# TCDM_04969 – CNH domain-containing protein, Trypanosoma cruzi

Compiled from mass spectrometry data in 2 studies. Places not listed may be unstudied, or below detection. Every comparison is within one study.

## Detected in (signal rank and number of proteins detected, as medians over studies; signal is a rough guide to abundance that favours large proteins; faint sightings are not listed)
  cultured cells (Trypanosoma cruzi with Rattus norvegicus)	no. 1600 of 3100 (1 study)
  cultured cells	no. 1900 of 3500 (2 studies, 1800 to 2100)

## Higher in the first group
  amastigotes vs epimastigotes [Trypanosoma cruzi Sylvio X10 amastigotes purified from infected H9-C2 cardiomyocyte cultures vs Trypanosoma cruzi Sylvio X10 epimastigotes from axenic culture]: 2x (n=4)